**YPT31, GTP-binding protein YPT31/YPT8, Saccharomyces cerevisiae**

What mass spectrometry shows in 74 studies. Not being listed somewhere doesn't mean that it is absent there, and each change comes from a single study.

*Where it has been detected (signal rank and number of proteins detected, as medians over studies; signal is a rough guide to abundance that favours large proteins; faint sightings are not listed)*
• cultured cells  #680 of 3200 (65 studies, middle half 550 to 1100)
• colonies  #730 of 2500 (1 study)

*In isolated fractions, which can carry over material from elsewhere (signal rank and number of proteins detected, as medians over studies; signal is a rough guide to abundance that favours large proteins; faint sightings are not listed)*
• cultured cells, vacuolar membrane  #78 of 2600 (1 study)
• cultured cells, carbonate-washed membranes  #170 of 2900 (1 study)
• cultured cells, ER membranes, Rtn1 immunoisolation  #180 of 1600 (1 study)
• cultured cells, ER membranes, Elo3 immunoisolation  #230 of 2100 (1 study)
• cultured cells, 12,000 g pellet  #340 of 3600 (1 study)
• cultured cells, nucleus  #340 of 3300 (1 study)
• cultured cells, 6,000 g pellet  #390 of 4000 (1 study)
• cultured cells, 1,000 g pellet  #460 of 3900 (1 study)
• cultured cells, 3,000 g pellet  #490 of 3900 (1 study)
• cultured cells, 24,000 g pellet  #470 of 3400 (1 study)
• cultured cells, crude membranes  #530 of 3500 (1 study)
• cultured cells, insoluble fraction  #510 of 3000 (2 studies, 320 to 700)
• cultured cells, mitochondria  #570 of 3500 (2 studies, 320 to 810)

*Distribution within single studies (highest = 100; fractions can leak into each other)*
• fractions of cultured cells: ER membranes, Rtn1 immunoisolation 100, carbonate-washed membranes 52, crude membranes 21, whole 15
• fractions of cultured cells: 30 kDa filter retentate 100, 100 kDa filter retentate 60, 50 kDa filter retentate 47
• fractions of cultured cells: 6,000 g pellet 100, 1,000 g pellet 100, 3,000 g pellet 98, 12,000 g pellet 93, down to cytosol 7

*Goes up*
• 42 °C for 30 min vs 25 °C, in Saccharomyces cerevisiae cultures (total lysate): 3× (n=3)
• nitrogen limitation (C/N 50) vs carbon limitation, in Saccharomyces cerevisiae chemostat cultures at dilution rate 0.2 per hour: 2.2× (n=2)
• nitrogen limitation (C/N 115) vs carbon limitation, in Saccharomyces cerevisiae chemostat cultures at dilution rate 0.2 per hour: 2.3× (n=2)
• Zeocin vs untreated, in wild-type cells, in chromatin fraction of alpha-factor G1-arrested Saccharomyces cerevisiae cells: 1.5× (n=3)

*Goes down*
• desiccated and rehydrated soluble fraction vs total lysate, in clarified lysate of Saccharomyces cerevisiae BY4742 cells from log-phase culture: 1.7× (n=3)
• prior heat shock vs no heat shock, 1 h glucose starvation, in haploid Saccharomyces cerevisiae cells grown in SCD medium: 1.6× (n=4)

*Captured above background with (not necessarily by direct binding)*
• intermembrane space APEX vs no APEX, wild type, in streptavidin pull-downs of biotinylated proteins from isolated mitochondria of Saccharomyces cerevisiae: quantified only in WT IMS-APEX (n=4)

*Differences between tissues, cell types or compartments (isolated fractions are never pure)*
• Elo3-isolated ER membranes vs whole cell lysate, in Saccharomyces cerevisiae cells expressing Elo3 bait grown in SCD complete medium: 9.9× higher (n=3)
• Rtn1-isolated ER membranes vs whole cell lysate, in Saccharomyces cerevisiae cells expressing Rtn1 bait grown in SCD complete medium: 9.1× higher (n=3)